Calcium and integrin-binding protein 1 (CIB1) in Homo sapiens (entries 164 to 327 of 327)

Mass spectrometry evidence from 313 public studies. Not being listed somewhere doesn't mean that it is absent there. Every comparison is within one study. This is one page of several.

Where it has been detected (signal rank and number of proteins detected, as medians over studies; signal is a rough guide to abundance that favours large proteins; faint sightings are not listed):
• MV4-11 cells	no. 4900 of 8400 (2 studies, 3500 to 6300)
• CD8+ CAR-T cells	no. 4300 of 6400 (1 study)
• MDA-MB-468 cells	no. 5600 of 11000 (1 study)
• Huh7 cells (Homo sapiens with Severe acute respiratory syndrome coronavirus 2)	no. 4700 of 7600 (1 study)
• dermal microvascular endothelial cells	no. 4400 of 6500 (1 study)
• lentoid bodies	no. 5100 of 8700 (1 study)
• A549 cells (Homo sapiens with Simian adenovirus Y25 with Severe acute respiratory syndrome coronavirus 2)	no. 4400 of 6400 (1 study)
• WM239A cells	no. 4600 of 7200 (1 study)
• choroid plexus organoids	no. 4400 of 6300 (1 study)
• OV231 cells	no. 4700 of 7200 (1 study)
• KM12 cells	no. 4500 of 6700 (1 study)
• SW620 cells	no. 4900 of 7900 (1 study)
• Jurkat cells	no. 4800 of 7500 (3 studies, 4200 to 5500)
• U2OS cells	no. 5100 of 8100 (2 studies, 4800 to 5300)
• HMy2.C1R cells	no. 4900 of 7700 (1 study)
• iPSC-derived microglia	no. 4600 of 6700 (2 studies, 4400 to 4800)
• JJN-3 cells	no. 5200 of 8400 (1 study)
• Huh7 cells (Homo sapiens with MERS coronavirus)	no. 4700 of 6900 (1 study)
• 1321N1 cells	no. 5900 of 11000 (1 study)
• HaCaT cells	no. 5200 of 8400 (1 study)
• MDA-MB-231 cells	no. 5700 of 9500 (2 studies, 5200 to 6200)
• SW480 cells	no. 5400 of 8200 (2 studies, 5200 to 5500)
• PANC-1 cells	no. 5400 of 8200 (2 studies, 4800 to 6000)
• A431 cells	no. 5300 of 8000 (2 studies, 5100 to 5600)
• NALM-6 cells	no. 5600 of 8100 (1 study)
• SK-MEL-28 cells	no. 7000 of 11000 (1 study)
• iPSC-derived cardiomyocytes	no. 7400 of 11000 (1 study)

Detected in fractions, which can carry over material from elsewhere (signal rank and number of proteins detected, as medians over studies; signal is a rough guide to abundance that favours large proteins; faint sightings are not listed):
• bronchial epithelial cells, apical secretome	no. 63 of 500 (1 study)
• natural killer cells, extracellular vesicles	no. 85 of 700 (1 study)
• bronchial epithelial cells, mucus	no. 210 of 4000 (1 study)
• regulatory T cells, extracellular vesicles	no. 110 of 840 (1 study)
• nasal epithelial cells, mucus	no. 260 of 4000 (1 study)
• MCF10A cells, extracellular vesicles	no. 170 of 1300 (2 studies, 120 to 230)
• amniotic fluid, extracellular vesicles	no. 310 of 3400 (3 studies, 120 to 310)
• CD4+ T cells, extracellular vesicles	no. 230 of 1000 (1 study)
• LoVo cells, extracellular vesicles	no. 360 of 2000 (1 study)
• seminal plasma, extracellular vesicles	no. 440 of 2200 (1 study)
• AGS cells, extracellular vesicles	no. 380 of 1400 (1 study)
• PLB-985 cells, extracellular vesicles (Homo sapiens with Aspergillus fumigatus)	no. 410 of 1500 (1 study)
• AGS cells, extracellular vesicles (Homo sapiens with Helicobacter pylori)	no. 420 of 1600 (1 study)
• HT-29 cells, extracellular vesicles	no. 600 of 2300 (1 study)
• HEK293T cells, extracellular vesicles	no. 880 of 4200 (1 study)
• ascites, extracellular vesicles	no. 830 of 2900 (1 study)
• K562 cells, lysosomes	no. 1100 of 3700 (1 study)

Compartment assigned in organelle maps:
• plasma membrane	U2OS cells, U251 cells, HEK293 cells, A549 cells

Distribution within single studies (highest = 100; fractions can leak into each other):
• pancreas cancer cell lines 100, stomach cancer cell lines 96, prostate cancer cell lines 89, large intestine cancer cell lines 88, down to pleura cancer cell lines 19
• HCC70 cells 100, HCC1937 cells 62, LCC2 cells 59, MCF7 cells 57, down to HCC1187 cells 33
• HCC1419 cells 100, T47D cells 72, MCF7 cells 58, HCC1143 cells 52, down to CAL-51 cells 32
• HT-29 cells 100, RKO cells 31, induced pluripotent stem cells 29
• TALL-104 cells 100, MOLT-14 cells 93, COG-LL-355h cells 90, P12-ICHIKAWA cells 72, down to MOLT-4 cells 23
• Hep3B cells 100, Huh7 cells 47, PLC/PRF/5 cells 26, SNU-387 cells 20, down to SNU-182 cells 2
• MCF7 cells 100, NCI-H2030 cells 65, K562 cells 63, Jurkat cells 48, down to BLM cells 20
• MM.1S cells extracellular vesicles 100, U266 cells extracellular vesicles 18, H929 cells extracellular vesicles 10
• HPAC cells 100, Panc 10.05 cells 75, AsPC-1 cells 50, PANC-1 cells 17, down to MIA PaCa-2 cells 1
• NCI-H1437 cells culture medium 100, NCI-H1975 cells culture medium 45
• fractions of MDA-MB-231 cells: small extracellular vesicles 100, large extracellular vesicles 72, blebbisomes 36, motile vesicles 28

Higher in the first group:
• 22Rv1 prostate cancer cells vs benign RWPE-1 cells, both in MEM, in human 22Rv1 prostate cancer cells vs human RWPE-1 benign prostate epithelial cells: 2.2x (n=3)
• gefitinib (48 h) vs untreated, both with control siRNA, in human A431 epidermoid carcinoma cells: 1.8x (n=3)
• bleomycin (60 ug/mL, 72 h) vs DMSO control, in human A549 lung adenocarcinoma cells: 1.7x (n=5)
• term vs second trimester gestation, in extracellular vesicles isolated from human amniotic fluid: 3x (n=6)
• 7 days storage vs immediate processing, citrate tube, in large extracellular vesicles isolated from blood plasma of healthy adults: quantified only in Citrate 7 d (n=3)
• triple-negative breast tumor vs matched adjacent non-tumor tissue, in surgically resected breast tissue from patients with triple-negative breast cancer: 1.7x (n=9)
• differentiated cells vs stem cells, in differentiated epithelial cells of human colon organoids grown in vitro vs stem cells of human colon organoids grown in vitro: 2x (n=3)
• embryoid body differentiation vs undifferentiated stem cells, in embryoid bodies differentiated from human HS980 embryonic stem cells vs human HS980 embryonic stem cells: 1.3x (n=3)
• neoplastic parenchyma vs histologically healthy acinar parenchyma, in microdissected parenchymal regions of pancreas from pancreatic ductal adenocarcinoma patients: 1.9x (n=9)
• cerebral amyloid angiopathy vs non-demented controls (Braak 0-3), in frontal cortex tissue homogenates from human donors: 1.6x (n=5)
• auxin-induced UPF1 depletion (24 h) vs DMSO, in human HCT116 cells with auxin-inducible degron-tagged UPF1: 1.8x (n=4)
• MG132 vs DMSO in complete medium, in human HEK293T cells: 5.6x (n=4)
• MLN4924 vs DMSO in complete medium, in human HEK293T cells: 2.5x (n=4)
• MG132 vs DMSO in cysteine-free medium, in human HEK293T cells: 7.9x (n=4)
• PHD2 and GSTP1 double knockout vs control, in human HT29 colorectal cancer cells: 1.8x (n=3)
• Zika virus infection vs mock, in empty-vector control cells, in human Huh7.5 hepatoma cells transduced with lentivirus: 1.9x (n=4)
• 8 uM Bortezomib (4 h) vs untreated, proliferative cells, in human IMR90 lung fibroblasts: quantified only in Prolif. + Bortezomib (n=4)
• 8 uM Bortezomib (4 h) vs untreated, senescent cells, in human IMR90 lung fibroblasts: 3.4x (n=4)
• induced hepatocytes vs iPSCs, both control, in induced hepatocytes differentiated from human iPSCs in culture vs human induced pluripotent stem cells: 3.3x (n=5)
• iPSC 201B7 vs parental dermal fibroblasts, in human induced pluripotent stem cells 201B7 vs human dermal fibroblasts HDF1388 in culture: 1.6x (n=3)
• day 4 of differentiation vs day 0 iPSCs, in human Ff-I01 iPSCs differentiated into hepatocyte-like cells in 2D culture: 1.9x (n=2)
• day 7 of differentiation vs day 0 iPSCs, in human Ff-I01 iPSCs differentiated into hepatocyte-like cells in 2D culture: 4.2x (n=3)
• day 9 of differentiation vs day 0 iPSCs, in human Ff-I01 iPSCs differentiated into hepatocyte-like cells in 2D culture: 3.5x (n=3)
• day 11 of differentiation vs day 0 iPSCs, in human Ff-I01 iPSCs differentiated into hepatocyte-like cells in 2D culture: 3.8x (n=3); this study has 3 more such comparisons
• basal-out suspension culture vs Matrigel culture, both in differentiation medium for 6 days, in human jejunal enteroids derived from adult stem cells: 2.1x (n=4)
• apical-out suspension culture vs Matrigel culture, both in differentiation medium for 6 days, in human jejunal enteroids derived from adult stem cells: 2.1x (n=4)
• erdafitinib-resistant vs parental, in human JMSU1 bladder cancer cells: 1.8x (n=3)
• pitavastatin (24 h) vs DMSO, in BRAF-inhibitor resistant cells, in human K029A melanoma cells: 1.4x (n=3)
• MYLIP knockdown vs non-targeting control, in lysosomes isolated by Lyso-IP from human K562 CRISPRi cells (total lysosomal extract): 1.7x (n=3)
• ATP6V1E1 knockdown vs non-targeting control, in lysosomes isolated by Lyso-IP from human K562 CRISPRi cells (total lysosomal extract): 2.4x (n=3)
• LNCaP prostate cancer cells vs benign RWPE-1 cells, both in MEM, in human LNCaP prostate cancer cells vs human RWPE-1 benign prostate epithelial cells: 3.1x (n=3)
• 10 nM R1881 vs ethanol vehicle, in human LNCaP cells grown in charcoal-stripped serum medium: 2.9x (n=3)
• lung adenocarcinoma vs squamous cell carcinoma, in formalin-fixed paraffin-embedded non-small cell lung cancer tissue: 1.9x (n=14)
• FGF2 (24 h) vs control, in human MCF-7 breast cancer cells: 1.6x (n=3)
• STARD7 shRNA knockdown vs control shRNA, in human MCF7 breast cancer cells: 1.8x (n=3)
• long-term estrogen-deprived (LTED) vs parental, both serum-starved and unstimulated, in human MCF7 breast cancer cells: 1.6x (n=3)
• long-term estrogen-deprived (LTED) cells in their own estrogen-free medium vs parental cells in normal medium, in human MCF7 breast cancer cells: 2.9x (n=3)
• EZH2 inhibitor vs DMSO, in human OCI-Ly18 diffuse large B cell lymphoma cells: 1.7x (n=4)
• DOT1L inhibitor plus EZH2 inhibitor vs DMSO, in human OCI-Ly18 diffuse large B cell lymphoma cells: 1.7x (n=4)
• PRLX-93936 (500 nM, 10 h) vs DMSO, in human PANC-1 pancreatic cancer cells: 1.5x (n=3)
• pancreatic ductal adenocarcinoma vs normal, in formalin-fixed paraffin-embedded pancreas tissue from people: 1.5x (n=9)
• day 59 duct-like organoids vs day 13 pancreatic progenitors, in pancreatic cells differentiated in vitro from human embryonic stem cell line HUES8: 1.6x (n=3)
• PC3 prostate cancer cells vs benign RWPE-1 cells, both in MEM, in human PC3 prostate cancer cells vs human RWPE-1 benign prostate epithelial cells: 2.5x (n=3)
• blood frozen at -80 °C for 21 days vs fresh, extruded vesicles, in erythrocyte membrane vesicles extruded from ghosts of human donor erythrocytes: quantified only in EMVs, frozen (n=3)
• primary ciliary dyskinesia vs cystic fibrosis before therapy, in sputum of adults and adolescents: 1.5x (n=29)
• hypoxia vs normoxia, both at pH 6.4, in human SW1222 colorectal cancer cells: 1.7x (n=3)
• acidic pH 6.4 vs pH 7.4, both in hypoxia, in human SW1222 colorectal cancer cells: 1.5x (n=3)
• temozolomide for 6 days vs untreated, in human U251 glioblastoma cells under continuous temozolomide treatment: 2.6x (n=5)
• temozolomide for 10 days vs untreated, in human U251 glioblastoma cells under continuous temozolomide treatment: 3.5x (n=5)
• 100 mM ethanol for 48 h vs untreated, in human VL-17A cells (HepG2 derivative overexpressing alcohol dehydrogenase and CYP2E1): 1.9x (n=5)

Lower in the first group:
• PTGES3 CRISPRi knockdown vs control sgRNA, in human 22Rv1 prostate cancer cells expressing CRISPRi: 2.3x (n=3)
• CR-1-31-B (10 nM, 36 h) vs DMSO, in BRAF-inhibitor-resistant human A375R melanoma cells selected with PLX4032: 2.3x (n=4)
• A. baumannii outer membrane vesicles (100 μg/ml, 3 h) vs PBS, in human A549 lung epithelial cells: 1.6x (n=5)
• TGS1 knockdown vs control shRNA, in human acute myeloid leukaemia cells: 1.5x (n=3)
• HIV-1 and SARS-CoV-2 co-infection vs mock, in primary human brain astrocytes cultured from healthy cortical tissue: 2x (n=3)
• SARS-CoV-2 infection (24 h) vs mock, in human Calu-3 cells: 1.3x (n=3)
• 14 days of differentiation (PBS) vs undifferentiated, in human neural stem cells differentiated in culture for 14 days vs human neural stem cells in culture: quantified only in undifferentiated (n=3)
• gefitinib-resistant HCC827/GR vs parental HCC827, in human HCC827 lung adenocarcinoma cells: quantified only in HCC827 parental (n=3)
• CB039 (24 h) vs DMSO, in human HCT-116 colon cancer cells: 1.7x (n=4)
• indisulam (24 h) vs DMSO, in human HCT116 cells: 2.1x (n=6)
• COX6B1 knockout vs wild type, in human HEK293 cells: 1.5x (n=3)
• HNF4A SUMO consensus motif mutant (K365R, D367A) vs wild type, at day 9, in hepatic progenitor cells (day 9 of differentiation) derived from human embryonic stem cells: 1.5x (n=4)
• serum starvation (0.01% FBS, 1 day) vs complete medium, in proliferative early-passage human IMR90 lung fibroblasts: quantified only in untreated (n=3)
• day 4 vs day 0 of neuronal differentiation, in H9 human embryonic stem cells differentiating into induced neurons by NGN2 induction: 2x (n=2)
• day 6 vs day 0 of neuronal differentiation, in H9 human embryonic stem cells differentiating into induced neurons by NGN2 induction: 2.4x (n=2)
• day 8 vs day 0 of neuronal differentiation, in H9 human embryonic stem cells differentiating into induced neurons by NGN2 induction: 1.9x (n=2)
• day 10 vs day 0 of neuronal differentiation, in H9 human embryonic stem cells differentiating into induced neurons by NGN2 induction: 2.5x (n=2)
• day 12 vs day 0 of neuronal differentiation, in H9 human embryonic stem cells differentiating into induced neurons by NGN2 induction: 3.2x (n=2)
• pitavastatin plus GGPP vs pitavastatin alone, in BRAF-inhibitor resistant cells, in human K029A melanoma cells: 1.3x (n=3)
• CDS2 knockout vs control sgRNA, in human K562 leukemia cells: 1.5x (n=4)
• hepatocellular carcinoma vs intrahepatic cholangiocarcinoma on normal liver, in fresh-frozen tumour tissue from patients with liver or bile duct cancers: 4.7x (n=6)
• squamous cell carcinoma vs adenocarcinoma, in early-stage non-small cell lung cancer tumours: 1.8x (n=32)
• large cell carcinoma vs adenocarcinoma, in early-stage non-small cell lung cancer tumours: 1.3x (n=22)
• large cell neuroendocrine carcinoma vs adenocarcinoma, in early-stage non-small cell lung cancer tumours: 1.9x (n=10)
• squamous cell carcinoma vs adenocarcinoma, in primary non-small cell lung tumours from patients: 2.2x (n=24)
• stimulation (anti-CD3/CD28, IL-12, IL-18, 18 h) vs IL-2 only, in IL-2 expanded human MAIT cells isolated from blood and cultured: 1.7x (n=4)
• 100 nM crenolanib vs DMSO control, in extracellular vesicles secreted by human MOLM-14 acute myeloid leukemia cells: 1.5x (n=3)
• 10 nM crenolanib plus 50 nM HPI-1 vs DMSO control, in extracellular vesicles secreted by human MOLM-14 acute myeloid leukemia cells: 1.3x (n=3)
• doxycycline-induced CDS2 knockout vs DMSO vehicle, in human OMM2.5 uveal melanoma cells expressing Cas9 with a doxycycline-inducible CDS2 sgRNA: 1.6x (n=3)
• 100 nM IMP1088 for 18 h vs DMSO, in membrane proteins enriched by Triton X-114 phase separation from human P493-6 cells: 1.7x (n=4)
• RMC-7977 (168 h) vs DMSO, in human PANC-1 pancreatic cancer cells: 1.7x (n=3)
• day 3 vs day 0 of neuronal induction, 2D culture, in human ReNcell neural stem cells differentiated into neurons: 1.4x (n=2)
• day 8 vs day 0 of neuronal induction, 2D culture, in human ReNcell neural stem cells differentiated into neurons: 1.4x (n=2)
• day 18 vs day 0 of neuronal induction, 3D culture, in human ReNcell neural stem cells differentiated into neurons: 1.4x (n=2)
• MVA infection (12 h) vs mock-infected (12 h), in PMA-differentiated human THP-1 macrophages: 1.4x (n=2)
• MVA infection with cytosine arabinoside (12 h) vs mock-infected (12 h), in PMA-differentiated human THP-1 macrophages: 1.6x (n=2)
• heat-inactivated MVA (12 h) vs mock-infected (12 h), in PMA-differentiated human THP-1 macrophages: 1.5x (n=2)
• U266 EVs vs MM.1s EVs, in extracellular vesicles from human U266 multiple myeloma cells vs extracellular vesicles from human MM.1s multiple myeloma cells: 5.6x (n=3)

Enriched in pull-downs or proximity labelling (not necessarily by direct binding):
• wild-type envelope pull-down vs control pull-down, in anti-FLAG pull-downs from human HaCaT keratinocytes expressing FLAG-tagged dengue virus envelope protein: quantified only in HaCaT WT E (n=3)
• E273T envelope pull-down vs control pull-down, in anti-FLAG pull-downs from human HaCaT keratinocytes expressing FLAG-tagged dengue virus envelope protein: quantified only in HaCaT E273T (n=3)
• wild-type envelope pull-down vs control pull-down, in anti-FLAG pull-downs from human Huh7 cells expressing FLAG-tagged dengue virus envelope protein: quantified only in Huh7 WT E (n=3)
• galectin-9 IP vs isotype IgG IP, in anti-galectin-9 immunoprecipitates from human monocyte-derived dendritic cells vs anti-IgG isotype control immunoprecipitates from human monocyte-derived dendritic cells: quantified only in Gal9 IP (n=3)

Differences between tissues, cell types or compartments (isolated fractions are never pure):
• density fraction 4 (endo-lysosomal-enriched EVs) vs fraction 1 (plasma membrane-enriched EVs), in extracellular vesicles isolated by density gradient from postmortem brain tissue of individuals with Alzheimer's disease: 2.1x higher (n=8)
• membrane/organelle fraction vs cytosol, resting cells, in Homo sapiens CD4+ T cells: 2.5x higher (n=3)
• exomeres vs extracellular vesicle pellet, 2D culture, in conditioned medium of human DiFi colorectal cancer cells: quantified only in EV pellet 2D (n=3)
• supermeres vs extracellular vesicle pellet, 2D culture, in conditioned medium of human DiFi colorectal cancer cells: quantified only in EV pellet 2D (n=3)
• heavy EVs vs small EVs, in conditioned medium of human DiFi colorectal cancer cells grown in a 3D hollow-fiber bioreactor: 10x lower (n=4)
• non-vesicular fraction vs small EVs, in conditioned medium of human DiFi colorectal cancer cells grown in a 3D hollow-fiber bioreactor: quantified only in Small EVs (n=4)
• HT-29 cells vs iPSCs, in Homo sapiens: 3.4x higher (n=3)
• 30,000 g pellet vs 10,000 g pellet, in extracellular vesicles from conditioned medium of human Jurkat cells: 1.8x higher (n=3)
• 100,000 g pellet vs 10,000 g pellet, in extracellular vesicles from conditioned medium of human Jurkat cells: 3.4x higher (n=3)
• MoVes vs small EVs, in extracellular vesicles from human MDA-MB-231 breast cancer cells: 3.5x lower (n=3)
• ductal organoids vs exocrine tissue, in Homo sapiens: 2.3x higher (n=2)
• islets vs exocrine tissue, non-pregnant, in Homo sapiens: 1.7x lower (n=6)
• PC3 vs 22RV1 cells, both vehicle controls in full medium, in Homo sapiens: 2.2x lower (n=2)
• small extracellular vesicles vs cell lysate, in human SW480 colorectal cancer cells: quantified only in SW480 sEV (n=3)
• small extracellular vesicles vs cell lysate, in human SW620 colorectal cancer cells: quantified only in SW620 sEV (n=3)
• small membrane-bound remnants vs cell lysate, in human SW620 colorectal cancer cells: quantified only in SW620 sMB-R (n=3)